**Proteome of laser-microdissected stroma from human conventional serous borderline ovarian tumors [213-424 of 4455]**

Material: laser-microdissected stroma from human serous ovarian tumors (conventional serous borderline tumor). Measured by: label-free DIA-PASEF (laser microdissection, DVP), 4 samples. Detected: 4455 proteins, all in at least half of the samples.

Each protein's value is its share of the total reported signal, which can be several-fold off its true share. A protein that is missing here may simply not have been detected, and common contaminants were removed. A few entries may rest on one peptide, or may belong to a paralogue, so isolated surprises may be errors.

YWHAE (14-3-3 protein epsilon): 0.061%; HSPG2 (Basement membrane-specific heparan sulfate proteoglycan core protein): 0.061%; RNH1 (Ribonuclease inhibitor): 0.061%; SRSF3 (Serine/arginine-rich splicing factor 3): 0.061%; DDX17 (Probable ATP-dependent RNA helicase DDX17): 0.061%; PRELP (Prolargin): 0.061%; TPM3 (Tropomyosin alpha-3 chain): 0.06%; IGKV3D-20 (Immunoglobulin kappa variable 3D-20): 0.06%.
VCL (Vinculin): 0.06%; COL5A1 (Collagen alpha-1(V) chain): 0.059%; RPL38 (Large ribosomal subunit protein eL38): 0.059%; MAOB (Amine oxidase [flavin-containing] B): 0.059%; SNRPD2 (Small nuclear ribonucleoprotein Sm D2): 0.058%; HNRNPR (Heterogeneous nuclear ribonucleoprotein R): 0.058%; ANP32A (Acidic leucine-rich nuclear phosphoprotein 32 family member A): 0.058%; SRSF6 (Serine/arginine-rich splicing factor 6): 0.058%.
IGHV4-61/IGHV4-39/IGHV4-59/… (Immunoglobulin heavy variable 4-61): 0.058%; HADHB (Trifunctional enzyme subunit beta, mitochondrial): 0.058%; MACROH2A1 (Core histone macro-H2A.1): 0.058%; RPS19 (Small ribosomal subunit protein eS19): 0.057%; KCTD12 (BTB/POZ domain-containing protein KCTD12): 0.057%; VCP (Transitional endoplasmic reticulum ATPase): 0.056%; ACTR3 (Actin-related protein 3): 0.056%; RAD23B (UV excision repair protein RAD23 homolog B): 0.056%.
NONO (Non-POU domain-containing octamer-binding protein): 0.055%; IGHM (Immunoglobulin heavy constant mu): 0.055%; TPP1 (Tripeptidyl-peptidase 1): 0.054%; TMED10 (Transmembrane emp24 domain-containing protein 10): 0.054%; RPS18 (Small ribosomal subunit protein uS13): 0.054%; HSPE1 (10 kDa heat shock protein, mitochondrial): 0.054%; KATNAL2 (Katanin p60 ATPase-containing subunit A-like 2): 0.054%; GNA13 (Guanine nucleotide-binding protein subunit alpha-13): 0.054%.
RACK1 (Small ribosomal subunit protein RACK1): 0.054%; PLEC (Plectin): 0.054%; IQGAP1 (Ras GTPase-activating-like protein IQGAP1): 0.053%; SNRNP70 (U1 small nuclear ribonucleoprotein 70 kDa): 0.053%; AHSG (Alpha-2-HS-glycoprotein): 0.052%; TMEM109 (Voltage-gated monoatomic cation channel TMEM109): 0.052%; EEF1D (Elongation factor 1-delta): 0.051%; AKR1B1 (Aldo-keto reductase family 1 member B1): 0.051%.
GNB2 (Guanine nucleotide-binding protein G(I)/G(S)/G(T) subunit beta-2): 0.051%; PSME1 (Proteasome activator complex subunit 1): 0.051%; RPL12 (Large ribosomal subunit protein uL11): 0.051%; RPL19 (Large ribosomal subunit protein eL19): 0.05%; ARPC4 (Actin-related protein 2/3 complex subunit 4): 0.05%; RPN1 (Dolichyl-diphosphooligosaccharide--protein glycosyltransferase subunit 1): 0.05%; VTN (Vitronectin): 0.05%; SNRPGP15/SNRPG (Putative small nuclear ribonucleoprotein G-like protein 15): 0.05%.
CALD1 (Caldesmon): 0.05%; ITIH2 (Inter-alpha-trypsin inhibitor heavy chain H2): 0.049%; LMNB1 (Lamin-B1): 0.049%; ITIH4 (Inter-alpha-trypsin inhibitor heavy chain H4): 0.048%; RPS16 (Small ribosomal subunit protein uS9): 0.048%; NME1 (Nucleoside diphosphate kinase A): 0.048%; COTL1 (Coactosin-like protein): 0.048%; PLG (Plasminogen): 0.047%.
AKR1E2 (1,5-anhydro-D-fructose reductase): 0.047%; ALOX5AP (Arachidonate 5-lipoxygenase-activating protein): 0.047%; ASPH (Aspartyl/asparaginyl beta-hydroxylase): 0.047%; TMED9 (Transmembrane emp24 domain-containing protein 9): 0.047%; CLU (Clusterin): 0.046%; AMBP (Protein AMBP): 0.046%; RPL4 (Large ribosomal subunit protein uL4): 0.046%; APOD (Apolipoprotein D): 0.045%.
STIP1 (Stress-induced-phosphoprotein 1): 0.045%; TXNDC5 (Thioredoxin domain-containing protein 5): 0.045%; THSD4 (Thrombospondin type-1 domain-containing protein 4): 0.045%; RPS28 (Small ribosomal subunit protein eS28): 0.045%; TNXB (Tenascin-X): 0.045%; PHB1 (Prohibitin 1): 0.045%; BRD10 (Uncharacterized bromodomain-containing protein 10): 0.044%; PSMA1 (Proteasome subunit alpha type-1): 0.044%.
FDXR (NADPH:adrenodoxin oxidoreductase, mitochondrial): 0.044%; DPYSL2 (Dihydropyrimidinase-related protein 2): 0.044%; RAN (GTP-binding nuclear protein Ran): 0.044%; CYB5R3 (NADH-cytochrome b5 reductase 3): 0.044%; PRKCSH (Glucosidase 2 subunit beta): 0.043%; GPI (Glucose-6-phosphate isomerase): 0.043%; FTH1 (Ferritin heavy chain): 0.043%; MDH2 (Malate dehydrogenase, mitochondrial): 0.043%.
TALDO1 (Transaldolase): 0.043%; H2AZ2 (Histone H2A.V): 0.043%; OGN (Mimecan): 0.043%; HSPB1 (Heat shock protein beta-1): 0.043%; PPA1 (Inorganic pyrophosphatase): 0.042%; ARHGDIB (Rho GDP-dissociation inhibitor 2): 0.042%; TAF15 (TATA-binding protein-associated factor 2N): 0.042%; TRIM28 (Transcription intermediary factor 1-beta): 0.042%.
PHB2 (Prohibitin-2): 0.042%; APEX1 (DNA repair nuclease/redox regulator APEX1): 0.042%; MDH1 (Malate dehydrogenase, cytoplasmic): 0.042%; RAB11B (Ras-related protein Rab-11B): 0.042%; APOE (Apolipoprotein E): 0.042%; LAMC1 (Laminin subunit gamma-1): 0.041%; HSPD1 (60 kDa heat shock protein, mitochondrial): 0.041%; GNG12 (Guanine nucleotide-binding protein G(I)/G(S)/G(O) subunit gamma-12): 0.041%.
ARPC2 (Actin-related protein 2/3 complex subunit 2): 0.041%; UBA1 (Ubiquitin-like modifier-activating enzyme 1): 0.041%; S100A4 (Protein S100-A4): 0.041%; RAB1A (Ras-related protein Rab-1A): 0.041%; DDOST (Dolichyl-diphosphooligosaccharide--protein glycosyltransferase 48 kDa subunit): 0.041%; CAPZA2 (F-actin-capping protein subunit alpha-2): 0.041%; RAP1B (Ras-related protein Rap-1b): 0.041%; SRSF2 (Serine/arginine-rich splicing factor 2): 0.041%.
EPHX1 (Epoxide hydrolase 1): 0.04%; CLIC1 (Chloride intracellular channel protein 1): 0.04%; UBE2N (Ubiquitin-conjugating enzyme E2 N): 0.04%; COPA (Coatomer subunit alpha): 0.04%; PGRMC1 (Membrane-associated progesterone receptor component 1): 0.039%; PSMA4 (Proteasome subunit alpha type-4): 0.039%; AP2S1 (AP-2 complex subunit sigma): 0.039%; COPB2 (Coatomer subunit beta'): 0.039%.
RPS20 (Small ribosomal subunit protein uS10): 0.039%; HSP90AB2P (Putative heat shock protein HSP 90-beta 2): 0.039%, detected in 3 of 4; TLN1 (Talin-1): 0.039%; MYH10 (Myosin-10): 0.039%; RAB35 (Ras-related protein Rab-35): 0.039%; CCT5 (T-complex protein 1 subunit epsilon): 0.038%; TRAP1 (Heat shock protein 75 kDa, mitochondrial): 0.038%; MATR3 (Matrin-3): 0.038%.
RPL23 (Large ribosomal subunit protein uL14): 0.038%; OLFML1 (Olfactomedin-like protein 1): 0.038%; ARF4 (ADP-ribosylation factor 4): 0.038%; PRKDC (DNA-dependent protein kinase catalytic subunit): 0.038%; PML (Protein PML): 0.037%; COL4A2 (Collagen alpha-2(IV) chain): 0.037%; CORO1A (Coronin-1A): 0.037%; ATP5F1C (ATP synthase F(1) complex subunit gamma, mitochondrial): 0.037%.
RPS7 (Small ribosomal subunit protein eS7): 0.037%; IGKV1-5 (Immunoglobulin kappa variable 1-5): 0.037%; ZBTB20 (Zinc finger and BTB domain-containing protein 20): 0.037%; PCBP1 (Poly(rC)-binding protein 1): 0.037%; AKR1C1 (Aldo-keto reductase family 1 member C1): 0.037%; RPS11 (Small ribosomal subunit protein uS17): 0.037%; ATP5PO (ATP synthase peripheral stalk subunit OSCP, mitochondrial): 0.037%; AK3 (GTP:AMP phosphotransferase AK3, mitochondrial): 0.037%.
RPS26 (Small ribosomal subunit protein eS26): 0.037%; XRCC6 (X-ray repair cross-complementing protein 6): 0.036%; F12 (Coagulation factor XII): 0.036%; CABP7 (Calcium-binding protein 7): 0.036%; ELANE (Neutrophil elastase): 0.036%; HRG (Histidine-rich glycoprotein): 0.036%; FLNC (Filamin-C): 0.036%; LRP8 (Low-density lipoprotein receptor-related protein 8): 0.036%.
RPLP0 (Large ribosomal subunit protein uL10): 0.036%; HNRNPL (Heterogeneous nuclear ribonucleoprotein L): 0.036%; FSCN1 (Fascin): 0.036%; KRT18 (Keratin, type I cytoskeletal 18): 0.036%; FKBP9 (Peptidyl-prolyl cis-trans isomerase FKBP9): 0.036%; SND1 (Staphylococcal nuclease domain-containing protein 1): 0.036%; RPL34 (Large ribosomal subunit protein eL34): 0.036%; HSPA9 (Stress-70 protein, mitochondrial): 0.035%.
ADH5 (Alcohol dehydrogenase class-3): 0.035%; RPL7A (Large ribosomal subunit protein eL8): 0.035%; SAA4 (Serum amyloid A-4 protein): 0.035%; CRIP1 (Cysteine-rich protein 1): 0.035%; ALDH9A1 (4-trimethylaminobutyraldehyde dehydrogenase): 0.035%; PCBP2 (Poly(rC)-binding protein 2): 0.035%; HK1 (Hexokinase-1): 0.035%; C9 (Complement component C9): 0.035%.
THBS1 (Thrombospondin-1): 0.035%; TUBB6 (Tubulin beta-6 chain): 0.035%; LYZ (Lysozyme C): 0.035%; HYI (Putative hydroxypyruvate isomerase): 0.035%; ILF2 (Interleukin enhancer-binding factor 2): 0.035%; DDX1 (ATP-dependent RNA helicase DDX1): 0.035%; HNRNPD (Heterogeneous nuclear ribonucleoprotein D0): 0.035%; SPTBN1 (Spectrin beta chain, non-erythrocytic 1): 0.035%.
IGFBP7 (Insulin-like growth factor-binding protein 7): 0.035%; TGM2 (Protein-glutamine gamma-glutamyltransferase 2): 0.035%; DHX9 (ATP-dependent RNA helicase A): 0.035%; CS (Citrate synthase, mitochondrial): 0.034%; NOP2 (28S rRNA (cytosine(4447)-C(5))-methyltransferase): 0.034%; DLST (Dihydrolipoyllysine-residue succinyltransferase component of 2-oxoglutarate dehydrogenase complex, mitochondrial): 0.034%; HSD17B10 (3-hydroxyacyl-CoA dehydrogenase type-2): 0.034%; RPL27 (Large ribosomal subunit protein eL27): 0.034%.
IGHV3-74 (Immunoglobulin heavy variable 3-74): 0.034%; ESRRB (Steroid hormone receptor ERR2): 0.034%; CTSB (Cathepsin B): 0.034%; KHSRP (Far upstream element-binding protein 2): 0.034%; PRKACA (cAMP-dependent protein kinase catalytic subunit alpha): 0.033%; YWHAB (14-3-3 protein beta/alpha): 0.033%; NOTCH3 (Neurogenic locus notch homolog protein 3): 0.033%; PGD (6-phosphogluconate dehydrogenase, decarboxylating): 0.033%.
CAP1 (Adenylyl cyclase-associated protein 1): 0.033%; CANX (Calnexin): 0.033%; MAST2 (Microtubule-associated serine/threonine-protein kinase 2): 0.033%; CTNNB1 (Catenin beta-1): 0.033%; ACTR1A (Alpha-centractin): 0.033%; TCP1 (T-complex protein 1 subunit alpha): 0.033%; RRBP1 (Ribosome-binding protein 1): 0.033%; WDR1 (WD repeat-containing protein 1): 0.032%.
CP (Ceruloplasmin): 0.032%; PDIA4 (Protein disulfide-isomerase A4): 0.032%; CCT3 (T-complex protein 1 subunit gamma): 0.032%; HNRNPDL (Heterogeneous nuclear ribonucleoprotein D-like): 0.032%; S100A10 (Protein S100-A10): 0.032%; TNC (Tenascin): 0.032%; RPL14 (Large ribosomal subunit protein eL14): 0.032%; ANXA7 (Annexin A7): 0.032%.
SNRPD3 (Small nuclear ribonucleoprotein Sm D3): 0.032%; BAZ1A (Bromodomain adjacent to zinc finger domain protein 1A): 0.032%, detected in 2 of 4; SSBP1 (Single-stranded DNA-binding protein, mitochondrial): 0.031%; OLFML3 (Olfactomedin-like protein 3): 0.031%; CAPN1 (Calpain-1 catalytic subunit): 0.031%; C1S (Complement C1s subcomponent): 0.031%; MYH14 (Myosin-14): 0.031%; APRT (Adenine phosphoribosyltransferase): 0.031%.
COL4A1 (Collagen alpha-1(IV) chain): 0.031%; SET (Protein SET): 0.031%; HNRNPA3 (Heterogeneous nuclear ribonucleoprotein A3): 0.031%; CTTN (Src substrate cortactin): 0.031%.